trans-4-Hydroxyproline

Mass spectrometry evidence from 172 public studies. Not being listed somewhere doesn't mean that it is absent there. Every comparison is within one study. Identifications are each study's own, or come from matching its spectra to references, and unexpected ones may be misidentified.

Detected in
• blood plasma (Homo sapiens)  30 studies
• blood serum (Mus musculus)  16 studies
• blood serum (Homo sapiens)  12 studies
• liver (Mus musculus)  12 studies
• blood plasma (Mus musculus)  9 studies
• heart (Mus musculus)  7 studies
• feces (Homo sapiens)  6 studies
• lung (Mus musculus)  6 studies
• red blood cells (Homo sapiens)  4 studies
• brain (Mus musculus)  4 studies
• cecal contents (Mus musculus)  4 studies
• cerebrospinal fluid (Homo sapiens)  3 studies
• left ventricle (Homo sapiens)  3 studies
• kidney (Mus musculus)  3 studies
• spleen (Mus musculus)  3 studies
• skeletal muscle (Bos taurus)  2 studies
• right ventricle (Homo sapiens)  2 studies
• urine (Homo sapiens)  2 studies
• skeletal muscle (Mus musculus)  2 studies
• peritoneal macrophages (Mus musculus)  2 studies
• red blood cells (Mus musculus)  2 studies
• colon contents (Mus musculus)  2 studies
• bone marrow-derived macrophages (Mus musculus)  2 studies
• blood serum (Rattus norvegicus)  2 studies
• liver (Rattus norvegicus)  2 studies
• blood plasma (Rattus norvegicus)  2 studies
• sea ice (microbial community)  2 studies
• cultured cells (Auxenochlorella protothecoides)  1 study
• blood serum (Bos indicus)  1 study
• blood serum (Bos taurus)  1 study
• blood plasma (Bos taurus)  1 study
• uterine fluid (Bos taurus)  1 study
• duodenum (Canis lupus familiaris)  1 study
• ileum (Canis lupus familiaris)  1 study
• colon (Canis lupus familiaris)  1 study
• rectum (Canis lupus familiaris)  1 study
• blood plasma (Canis lupus familiaris)  1 study
• feces (Canis lupus familiaris)  1 study
• whole larvae (Centroptilum triangulifer)  1 study
• embryo (Danio rerio)  1 study
• feces (Felis catus)  1 study
• cultured cells (Fragilariopsis cylindrus)  1 study
• scalp (Homo sapiens)  1 study
• K562 cells (Homo sapiens)  1 study
• blood serum (Homo sapiens with Plasmodium falciparum)  1 study
• liver (Homo sapiens)  1 study
• MCF7 cells (Homo sapiens)  1 study
• NCI/ADR-RES cells (Homo sapiens)  1 study
• melanoma xenograft tumor (Homo sapiens with Mus musculus)  1 study
• induced pluripotent stem cells (Homo sapiens)  1 study
• pluripotent stem cells (Homo sapiens)  1 study
• xenograft tumor (Homo sapiens with Mus musculus)  1 study
• HOG cells (Homo sapiens)  1 study
• monocyte-derived macrophages (Homo sapiens)  1 study
• monocyte-derived macrophages (Homo sapiens with Leishmania donovani)  1 study
• A375 cells (Homo sapiens)  1 study
• A549 cells (Homo sapiens)  1 study
• A549 cells (Homo sapiens with Rickettsia parkeri)  1 study
• cerebellum (Homo sapiens)  1 study
• inferior temporal gyrus (Homo sapiens)  1 study
• tear fluid (Homo sapiens)  1 study
• BT-474 cells (Homo sapiens)  1 study
• MDA-MB-231 cells (Homo sapiens)  1 study
• HEK293T cells (Homo sapiens)  1 study
• HEK293 cells (Homo sapiens)  1 study
• blood (Homo sapiens)  1 study
• red blood cells (Homo sapiens with Babesia divergens)  1 study
• pancreas (Homo sapiens)  1 study
• right atrium (Homo sapiens)  1 study
• lymphoblastoid cell lines (Homo sapiens)  1 study
• iPSC-derived neural progenitor cells (Homo sapiens)  1 study
• MDS-L cells (Homo sapiens)  1 study
• liver (Macaca fascicularis)  1 study
• hepatic portal vein serum (Macaca fascicularis)  1 study
• brain (Mesocricetus auratus)  1 study
• juvenile (Metacarcinus magister)  1 study
• blood plasma (Mirounga angustirostris)  1 study
• hindbrain (Mus musculus)  1 study
• cecal contents (Mus musculus with Clostridioides difficile)  1 study
• blood serum (Mus musculus with Pseudomonas aeruginosa)  1 study
• blood (Mus musculus)  1 study
• cecal contents (Mus musculus with Clostridium sporogenes)  1 study
• feces (Mus musculus with Clostridium sporogenes)  1 study
• urine (Mus musculus)  1 study
• cecal contents (Mus musculus with Bacteroides thetaiotaomicron with Clostridium sporogenes with Escherichia coli)  1 study
• cecal contents (Mus musculus with Bacteroides thetaiotaomicron with Clostridium sporogenes with Escherichia coli with Clostridioides difficile)  1 study
• blood plasma (Mus musculus with Plasmodium chabaudi)  1 study
• macrophages (Mus musculus)  1 study
• macrophages (Mus musculus with Homo sapiens)  1 study
• peritoneal macrophages (Mus musculus with Homo sapiens)  1 study
• duodenum (Mus musculus)  1 study
• colon (Mus musculus)  1 study
• skeletal muscle (tibialis anterior) (Mus musculus)  1 study
• skeletal muscle (upper arm) (Mus musculus)  1 study
• cecum (Mus musculus with Escherichia coli)  1 study
• cecum (Mus musculus)  1 study
• feces (Mus musculus)  1 study
• spleen B cells (Mus musculus)  1 study
• spleen and lymph node CD8+ T cells (Mus musculus)  1 study
• cecal contents (Mus musculus with Eggerthella lenta)  1 study
• large intestine contents (Mus musculus)  1 study
• large intestine contents (Mus musculus with Eggerthella lenta)  1 study
• small intestine contents (Mus musculus)  1 study
• small intestine contents (Mus musculus with Eggerthella lenta)  1 study
• hippocampus (Mus musculus)  1 study
• small intestine (Mus musculus)  1 study
• colon mucosa (Mus musculus)  1 study
• CAR-T cells (Mus musculus)  1 study
• bladder (Mus musculus)  1 study
• quadriceps muscle (Mus musculus)  1 study
• pancreas (Mus musculus)  1 study
• thymus (Mus musculus)  1 study
• tongue (Mus musculus)  1 study
• stomach contents (Mus musculus)  1 study
• proximal small intestine contents (Mus musculus)  1 study
• mid small intestine contents (Mus musculus)  1 study
• distal small intestine contents (Mus musculus)  1 study
• bronchoalveolar lavage fluid (Mus musculus)  1 study
• bone marrow-derived macrophages (Mus musculus with Escherichia coli)  1 study
• MPNST cell lines (Mus musculus)  1 study
• cultured cells (Navicula pelliculosa)  1 study
• cultured cells (Navicula perminuta)  1 study
• cultured cells (Nitzschia lecointei)  1 study
• blood serum (Oncorhynchus mykiss)  1 study
• fruit (Phoenix dactylifera)  1 study
• duodenum (Rattus norvegicus)  1 study
• ileum (Rattus norvegicus)  1 study
• amniotic fluid (Rattus norvegicus)  1 study
• hippocampus (Rattus norvegicus)  1 study
• cecum (Rattus norvegicus)  1 study
• esophageal epithelium (Rattus norvegicus)  1 study
• cultured cells (Saccharomyces cerevisiae)  1 study
• feces (Sus scrofa)  1 study
• feces (Sus scrofa with Escherichia coli)  1 study
• blood plasma (Tamiasciurus hudsonicus)  1 study
• shoot (Zea mays)  1 study
• kernel (Zea mays)  1 study
• feces (microbial community with Canis lupus familiaris)  1 study
• feces (microbial community with Mus musculus)  1 study
• coastal seawater (microbial community)  1 study
• seawater (microbial community)  1 study
• oceanic water column (microbial community)  1 study

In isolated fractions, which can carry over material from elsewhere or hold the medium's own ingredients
• cultured cells, culture medium (Acutalibacter muris)  1 study
• cultured cells, culture medium (Akkermansia muciniphila)  1 study
• cultured cells, culture medium (Bacteroides caecimuris)  1 study
• cultured cells, culture medium (Bifidobacterium animalis)  1 study
• cultured cells, culture medium (Blautia coccoides)  1 study
• cultured cells, culture medium (Clostridium innocuum)  1 study
• cultured cells, culture medium (Enterocloster clostridioformis)  1 study
• cultured cells, culture medium (Enterococcus faecalis)  1 study
• cultured cells, culture medium (Flavonifractor plautii)  1 study
• induced neural stem cells, culture medium (Homo sapiens)  1 study
• culture medium (Homo sapiens)  1 study
• erythrocyte culture medium, culture medium (Homo sapiens)  1 study
• erythrocyte culture medium, culture medium (Homo sapiens with Babesia divergens)  1 study
• neural progenitor cells, culture medium (Homo sapiens)  1 study
• cultured cells, culture medium (Limosilactobacillus reuteri)  1 study
• cultured cells, culture medium (Muribaculum intestinale)  1 study
• HEC-1-A cells, culture medium (Streptococcus pyogenes with Homo sapiens)  1 study
• cultured cells, culture medium (Turicimonas muris)  1 study
• surface seawater, particulate matter (microbial community)  1 study

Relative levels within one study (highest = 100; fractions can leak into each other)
• Canis lupus familiaris: rectum 100, colon 24, ileum 12, duodenum 11

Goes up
• ranolazine vs no ranolazine in vemurafenib-resistant cells — human A375 melanoma cells — 1.8× (n=4)
• Rickettsia parkeri infection (4 days) vs mock-infected — human A549 cells — 1.6× (n=5)
• mdx vs wild type, both after scruff stress — blood plasma of adult male C57BL/10 wild-type and mdx mice — 1.5× (n=8)
• chronic 1% CCl4 vs olive oil control — serum of adult mice — 2.1× (n=6)
• chronic 5% CCl4 vs olive oil control — serum of adult mice — 2.4× (n=6)
• chronic 10% CCl4 vs olive oil control — serum of adult mice — 2.4× (n=6)
• 15% frankfurter diet vs chow control — serum of female Apc Min/+ mice — 2.9× (n=9)
• 15% nitrite-free pork diet vs chow control — serum of female Apc Min/+ mice — 2× (n=9)
• sepsis-induced indirect ARDS vs non-ARDS controls — serum of human adults — 1.6× (n=30)
• ad libitum vs isocaloric feeding, both non-cachectic C26 — serum of adult male CD2F1 mice bearing C26 colon carcinoma tumors — 1.9× (n=10)
• amoxicillin vs vehicle — luminal contents of the cecum of C57BL/6 mice — 3× (n=6)
• amoxicillin vs vehicle — luminal contents of the colon of C57BL/6 mice — 3.1× (n=5)
• salinity 41 vs salinity 32, both at -1 °C — axenic cultures of the sea-ice diatom Nitzschia lecointei — 2.4× (n=3)
• salinity 41 vs salinity 32, both at 4 °C — axenic cultures of the sea-ice diatom Nitzschia lecointei — 2.6× (n=3)
• clindamycin with placebo (days 26-28) vs baseline — feces of healthy adult domestic shorthair cats — 2.5× (n=8)
• clindamycin with synbiotic (days 26-28) vs baseline — feces of healthy adult domestic shorthair cats — 1.9× (n=8)
• 11 Gy irradiation vs not irradiated, both after saline infusion — stool of mice — 2.1× (n=4)
• day 1 vs day 7 after birth — liver of C57BL/6 mice — 3.5× (n=3)
• iron dextran infusion vs saline infusion, without irradiation — liver of adult mice — 1.8× (n=4)
• 24-month-old vs 3-month-old — liver of male C57BL/6NCrl mice — 3× (n=7)

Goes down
• vemurafenib-resistant vs parental — human A375 melanoma cells — 6.4× (n=4)
• 4 days after weaning vs at weaning, in calm male calves — serum of Brahman calves — 2.6× (n=5)
• STZ plus high-fat diet (STAM) vs control at 4 weeks of age — serum of male C57BL/6 STAM-model mice at 4 weeks of age — 1.7× (n=5)
• STZ plus high-fat diet (STAM) vs control at 7 weeks of age — serum of male C57BL/6 STAM-model mice at 7 weeks of age — 3.6× (n=5)
• 24-month-old vs 3-month-old — brain of male C57BL/6NCrl mice — 1.7× (n=7)
• 24 h after C. difficile challenge vs before challenge — cecal content of cefoperazone-treated adult C57BL/6 mice — 3× (n=7)
• 30 h after C. difficile challenge vs before challenge — cecal content of cefoperazone-treated adult C57BL/6 mice — 13× (n=7)
• 24-month-old vs 3-month-old — heart of female C57BL/6NCrl mice — 1.8× (n=7)
• 24-month-old vs 3-month-old — heart of male C57BL/6NCrl mice — 3.7× (n=7)
• Fasnall (6 h) vs control — heart of adult female NSG mice — 1.7× (n=3)
• 24-month-old vs 3-month-old — kidney of male C57BL/6NCrl mice — 2.1× (n=7)
• old vs young mice, both injected with PBS — kidney of male C57BL/6J mice — 2.5× (n=4)
• day 21 vs day 7 after birth — liver of C57BL/6 mice — 3.1× (n=5)
• day 28 vs day 7 after birth — liver of C57BL/6 mice — 6.1× (n=5)
• day 56 vs day 7 after birth — liver of C57BL/6 mice — 12× (n=5)
• Fasnall (1 h) vs control — liver of adult female NSG mice — 2.2× (n=3)
• Fasnall (6 h) vs control — liver of adult female NSG mice — 2× (n=3)
• old vs young mice, both injected with PBS — liver of male C57BL/6J mice — 2× (n=4)
• hSPAR overexpression vs empty vector — human MDA-MB-231 breast cancer cells — 2.3× (n=3)
• hSPAR-C overexpression vs empty vector — human MDA-MB-231 breast cancer cells — 2.5× (n=3)
• 3 °C and salinity 21 vs 0 °C and salinity 35 — particulate matter from incubated surface seawater microbial community, western Antarctic Peninsula — 1.6× (n=3)
• old vs young mice, both injected with PBS — quadriceps muscle of male C57BL/6J mice — 2.4× (n=4)
• 10 Gy irradiation vs not irradiated, both saline-infused — spleen of mice — 1.7× (n=4)
• 9 Gy irradiation vs not irradiated, both iron-infused — spleen of mice — 1.8× (n=5)
• 11 Gy irradiation vs not irradiated, both iron-infused — spleen of mice — 2.8× (n=5)
• cows with metritis vs matched cows without metritis, on the day of metritis diagnosis — uterine fluid of Holstein dairy cows — 3.5× (n=52)